A0A8D0Q6K9 – Dihydrolipoyllysine-residue succinyltransferase component of 2-oxoglutarate dehydrogenase complex, mitochondrial, Sus scrofa

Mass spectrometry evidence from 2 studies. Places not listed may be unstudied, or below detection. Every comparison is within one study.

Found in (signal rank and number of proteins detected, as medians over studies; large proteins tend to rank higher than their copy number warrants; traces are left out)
sperm  #160 of 1300 (1 study)

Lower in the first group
240 days vs 60 days of age [backfat of Ningxiang barrow pigs]: 1.3x (n=3)
360 days vs 60 days of age [backfat of Ningxiang barrow pigs]: 1.4x (n=3)